Title: Lipids detected in the hippocampus of 3-week-old C57BL/6N mice by positive-mode LC-MS (rows 1–277 of 555)

Hippocampi were dissected from saline-perfused male and female C57BL/6NCrl mice at 3 weeks of age. Lipids were extracted with methyl tert-butyl ether and measured by reversed-phase LC-MS in positive ion mode, where choline-containing lipids give the strongest signals.

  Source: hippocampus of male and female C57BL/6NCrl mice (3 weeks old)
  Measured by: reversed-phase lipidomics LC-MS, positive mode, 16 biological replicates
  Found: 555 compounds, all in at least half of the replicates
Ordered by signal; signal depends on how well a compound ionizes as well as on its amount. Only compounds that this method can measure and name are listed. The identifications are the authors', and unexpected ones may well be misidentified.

Rank	Metabolite	Seen in
1	PC 16:0_16:0	16/16
2	PC 18:0_20:4	16/16
3	PC 16:0_18:0	16/16
4	SM 18:1;O2/18:0	16/16
5	PC 16:0_22:6	16/16
6	PC 18:1_20:4	16/16
7	PC 14:0_16:0	16/16
8	PC 16:0_16:1	16/16
9	PC 18:1_18:1	16/16
10	PC 18:0_22:6	16/16
11	PC 18:1_22:6	16/16
12	PE 38:6	16/16
13	PC O-34:1 or PC P-34:0	16/16
14	PC 16:0_20:3	16/16
15	PC O-32:0	16/16
16	PC 16:0_22:4	16/16
17	PE P-18:1_20:3 or PE O-18:2_20:3	16/16
18	Cer 18:1;O2/18:0	16/16
19	PC 18:0_22:4	16/16
20	PE P-36:4 or PE O-36:5	16/16
21	Cer 18:2;O2/18:0	16/16
22	PE 36:4	16/16
23	PC 18:1_18:2	16/16
24	PE P-18:1_16:0 or PE O-18:2_16:0	16/16
25	PC 17:0_18:1	16/16
26	PE O-18:1_22:4 or PE P-18:0_22:4	16/16
27	PC 36:1	16/16
28	PC P-32:0 or PC O-32:1	16/16
29	GlcCer 42:1;O2	16/16
30	PC 16:0_22:5	16/16
31	PC 20:1_20:4	16/16
32	PC 16:0_17:1	16/16
33	PC 15:0_16:0	16/16
34	PE P-36:2 or PE O-36:3	16/16
35	PC 18:1_20:1	16/16
36	PC 38:2	16/16
37	PC 18:0_20:1	16/16
38	PC O-34:0	16/16
39	LPC 16:0	16/16
40	SM 18:1;O2/16:0	16/16
41	PC 22:0_18:1	16/16
42	PS 18:0_22:4	16/16
43	PC O-36:4 or PC P-36:3	16/16
44	DG 18:0_20:4	16/16
45	PE P-18:1_22:4 or PE O-18:2_22:4	16/16
46	Cholesterol	16/16
47	PC 17:0_20:4	16/16
48	PC 38:3	16/16
49	PC 16:0_24:4	16/16
50	PC 18:1_20:3	16/16
51	PC 18:0_18:0	16/16
52	PE O-38:6 or PE P-38:5	16/16
53	PC 18:0_22:5	16/16
54	PC 20:2_20:4	16/16
55	PE O-40:10 or PE P-40:9	16/16
56	PE O-37:2 or PE P-37:1	16/16
57	PC 20:1_20:1	16/16
58	PC 20:4_22:6	16/16
59	SM 42:2;O2	15/16
60	PC O-32:1 or PC P-32:0	16/16
61	PC 18:2_20:4	16/16
62	PC 18:0_20:3	16/16
63	PE O-39:5 or PE P-39:4	16/16
64	HexCer 18:1;O2/26:5	16/16
65	HexCer 18:1;O2/22:0	16/16
66	PC 24:0_18:1	16/16
67	PC O-30:0	16/16
68	PC 16:1_20:4	16/16
69	PE P-36:3 or PE O-36:4	16/16
70	PE 18:0_20:3	16/16
71	PC 38:4	16/16
72	PE P-18:1_20:2 or PE O-18:2_20:2	16/16
73	PC 36:5	16/16
74	LPC 18:1	16/16
75	TG 50:0	16/16
76	PC O-38:5 or PC P-38:4	16/16
77	PC 42:7	16/16
78	PC 18:0_24:4	16/16
79	HexCer 18:0;O3/21:1;O	16/16
80	TG 16:0_16:0_18:1	16/16
81	PC 36:0	16/16
82	PC 20:4_20:4	16/16
83	PC 17:0_22:6	16/16
84	PC 20:0_20:4	16/16
85	HexCer 18:0;O2/22:0	16/16
86	PE P-18:1_22:5 or PE O-18:2_22:5	16/16
87	HexCer 18:1;O2/20:0	16/16
88	Cer 20:1;O2/18:0	16/16
89	PE 16:0_22:5	16/16
90	PI 34:0	16/16
91	TG 14:0_16:0_18:0	16/16
92	TG 16:0_18:0_18:1	16/16
93	DG 34:1	16/16
94	PC P-38:6 or PC O-38:7	16/16
95	PC O-36:2 or PC P-36:1	16/16
96	SHexCer 18:1;O2/24:1	16/16
97	PC 16:1_22:6	16/16
98	TG 16:0_16:0_22:6	16/16
99	PC 36:2	16/16
100	PC 16:0_18:3	16/16
101	PC 38:1	16/16
102	SM 36:2;O3	16/16
103	PC 38:5	16/16
104	DG 16:0_22:6	16/16
105	PC 16:0_17:0	16/16
106	PC 17:1_18:1	16/16
107	PC O-36:1 or PC P-36:0	16/16
108	TG 16:0_18:1_22:6	16/16
109	PC 22:1_20:4	16/16
110	TG 16:0_18:0_22:6	16/16
111	PC O-40:7 or PC P-40:6	16/16
112	PE P-16:0_24:4 or PE O-16:1_24:4	16/16
113	PC O-38:4 or PC P-38:3	16/16
114	DG 18:1_20:4	16/16
115	PC O-34:2 or PC P-34:1	16/16
116	DG 18:0_18:1	16/16
117	PC P-38:4 or PC O-38:5	16/16
118	SHexCer 18:1;O2/22:1;O	16/16
119	PE 44:12	16/16
120	SM 36:1;O2	16/16
121	PC 42:4	16/16
122	TG 16:0_18:1_18:1	16/16
123	PE O-37:1 or PE P-37:0	16/16
124	PC 22:6_22:6	16/16
125	PE 18:1_18:2	16/16
126	PC 18:0_24:6	16/16
127	SM 40:2;O2	16/16
128	DG 16:0_20:4	16/16
129	PC 14:0_14:0	16/16
130	PE O-42:9 or PE P-42:8	16/16
131	PC 35:2	16/16
132	PI 38:4	16/16
133	PE 16:1_18:1	16/16
134	Cer 18:1;O2/24:1	16/16
135	PE P-18:0_24:5 or PE O-18:1_24:5	16/16
136	PC 16:0_22:0	16/16
137	PE 17:0_20:4	16/16
138	PC 22:0_18:2	16/16
139	CAR 20:4	16/16
140	PC 44:8	16/16
141	PC 37:0	16/16
142	PE 42:10	16/16
143	PE O-18:2_20:4 or PE P-18:1_20:4	16/16
144	PC 37:2	16/16
145	SM 38:0;O3	16/16
146	PC P-38:5 or PC O-38:6	16/16
147	PC 14:0_20:4	16/16
148	SHexCer 18:1;O2/24:0	16/16
149	TG 16:0_18:0_20:4	16/16
150	PE 18:1_20:3	16/16
151	PC 40:7	16/16
152	LPE 18:0	16/16
153	LPC 20:4	16/16
154	CAR 18:0	16/16
155	PC 37:7	16/16
156	PC 18:2_18:2	16/16
157	PC 14:0_16:1	16/16
158	Sphingosine	16/16
159	PC 35:0	16/16
160	PC 32:2	16/16
161	Cer 42:1;O2	16/16
162	PE 16:0_20:3	16/16
163	PC 33:1	16/16
164	PC O-36:3 or PC P-36:2	16/16
165	PC 37:4	16/16
166	SM 18:2;O2/20:0	16/16
167	Cer 18:1;O2/16:0	16/16
168	PC O-40:9 or PC P-40:8	16/16
169	PC 32:0	16/16
170	DG 16:0_18:1	16/16
171	PS 38:5	16/16
172	PC 24:0_20:4	16/16
173	HexCer 18:1;O2/18:0	16/16
174	PE P-16:0_16:1	16/16
175	PC 40:3	16/16
176	PG 18:2_18:2	16/16
177	PC O-39:7 or PC P-39:6	16/16
178	PS 40:7	16/16
179	PC 42:5	16/16
180	PC 22:1_18:2	16/16
181	PC 42:6	16/16
182	TG 16:0_22:6_22:6	16/16
183	PE 42:7	16/16
184	PE P-20:0_20:4 or PE O-20:1_20:4	16/16
185	PS 40:1	16/16
186	Cer 40:1;O2	16/16
187	SM 34:0;O2	16/16
188	TG 16:0_18:1_20:4	16/16
189	DG 18:0_18:2	16/16
190	PE O-40:5 or PE P-40:4	16/16
191	PE 16:1_20:4	16/16
192	PE 40:7	16/16
193	PC 34:0	16/16
194	PE O-33:1 or PE P-33:0	16/16
195	HexCer 18:0;O2/18:0	16/16
196	PC 36:4	16/16
197	HexCer 18:1;O2/26:1	16/16
198	HexCer 18:1;O2/24:0	16/16
199	PC 16:0_24:0	16/16
200	PC 16:0_9:0;CHO	16/16
201	TG 18:0_18:1_20:4	16/16
202	PC 22:0_20:4	16/16
203	PC 24:0_18:2	16/16
204	TG 18:0_18:0_20:4	16/16
205	PC 34:3	16/16
206	DG 18:0_22:6	16/16
207	TG 16:0_18:1_18:2	16/16
208	PE O-41:7 or PE P-41:6	16/16
209	SM 38:0;O2	16/16
210	PC 39:5	16/16
211	TG 16:0_20:4_22:6	16/16
212	PE P-38:5 or PE O-38:6	16/16
213	PC 40:5	16/16
214	PC 46:10	16/16
215	PC 14:0_22:6	16/16
216	TG 16:0_16:0_20:4	16/16
217	PC O-36:0	16/16
218	PC O-40:5 or PC P-40:4	16/16
219	BMP 22:6_22:6	16/16
220	HexCer 37:0;O3	16/16
221	PC 41:3	16/16
222	PE O-36:4 or PE P-36:3	16/16
223	PE O-35:2 or PE P-35:1	16/16
224	CAR 14:0	16/16
225	PE P-40:1 or PE O-40:2	16/16
226	TG 16:0_16:1_18:1	16/16
227	TG 18:0_18:1_18:2	16/16
228	PE 16:1_22:6	16/16
229	Cer 18:2;O2/20:0	16/16
230	TG 18:0_18:1_18:1	16/16
231	SM 40:0;O3	16/16
232	DG 18:1_18:1	16/16
233	PE P-38:0 or PE O-38:1	16/16
234	PC 35:7	16/16
235	PE 40:6	16/16
236	PC 24:1_20:4	16/16
237	PC P-34:2 or PC O-34:3	16/16
238	SHexCer 18:1;O2/22:0	16/16
239	TG 14:0_16:0_18:1	16/16
240	PE 19:0_18:1	16/16
241	PC 42:9	16/16
242	HexCer 18:1;O2/22:1	16/16
243	DG 18:0_20:3	16/16
244	PE O-41:4 or PE P-41:3	16/16
245	PC 39:4	16/16
246	LPC 22:6	16/16
247	TG 16:0_18:0_20:1	16/16
248	PE O-40:6 or PE O-40:7	16/16
249	Cer 41:1;O2	16/16
250	DG 34:2	16/16
251	HexCer 18:2;O2/18:0	16/16
252	Sphinganine	16/16
253	SHexCer 18:1;O2/24:0;O	16/16
254	DG 18:0_18:0	16/16
255	PE 17:0_18:1	16/16
256	DG 16:0_16:0	16/16
257	PC O-35:7 or PC P-35:6	16/16
258	SM 18:2;O2/16:0	16/16
259	SM 40:4;O3	16/16
260	PC 40:4	16/16
261	DG 24:0_18:1	16/16
262	PC P-40:7 or PC O-40:8	16/16
263	PC 56:10	16/16
264	HexCer 18:1;O2/26:0	16/16
265	PC 24:1_18:2	16/16
266	PE 42:9	16/16
267	PC 44:9	16/16
268	LPE 17:0	16/16
269	DG 18:0_20:1	16/16
270	TG 18:0_18:1_22:6	16/16
271	PC O-36:6 or PC P-36:5	16/16
272	PS 38:2	16/16
273	PS 42:5	16/16
274	SM 42:0;O3	16/16
275	LPC 17:0	16/16
276	LPE 16:0	16/16
277	TG 18:1_18:1_18:2	16/16